**Mus musculus LHFPL tetraspan subfamily member 3 protein (Lhfpl3)**

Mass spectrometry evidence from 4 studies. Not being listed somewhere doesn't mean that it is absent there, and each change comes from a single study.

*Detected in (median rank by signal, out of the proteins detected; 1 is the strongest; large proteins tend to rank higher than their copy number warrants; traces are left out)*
• cerebellum [#3800 of 6000 (1 study)]
• spinal cord stem cell cultures [#4300 of 7700 (1 study)]
• brain [#4700 of 8300 (1 study)]

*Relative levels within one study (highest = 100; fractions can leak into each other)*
• cerebellum 100, cerebral cortex 47, hippocampus 39

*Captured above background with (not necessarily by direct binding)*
• anti-α1 IP vs anti-Gria2/3 control IP [immunoprecipitates from mouse hippocampus extract]: quantified only in Hc α1 IP (n=4)
• anti-Neuroligin 2 IP vs anti-Gria2/3 control IP [immunoprecipitates from mouse hippocampus extract]: quantified only in Hc Nlgn2 IP (n=4)
• anti-α1 IP vs anti-Gria2/3 control IP [immunoprecipitates from mouse olfactory bulb extract]: quantified only in OB α1 IP (n=4)